# rpsN1 (Small ribosomal subunit protein uS14B) in Bacillus subtilis [P12878]

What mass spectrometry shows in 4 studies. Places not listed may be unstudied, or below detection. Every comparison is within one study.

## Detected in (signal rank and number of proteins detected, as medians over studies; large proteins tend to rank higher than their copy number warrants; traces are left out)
  cultured cells: no. 310 of 1800 (4 studies, 99 to 450)

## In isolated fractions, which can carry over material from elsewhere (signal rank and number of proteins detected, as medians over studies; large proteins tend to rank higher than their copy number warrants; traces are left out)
  cultured cells, soluble fraction: no. 230 of 1700 (1 study)

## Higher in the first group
  Bacillus subtilis strain 168 (KM0) cells grown in mineral salt medium | 75 g/L surfactin (10 min) vs untreated | 1.9x (n=3)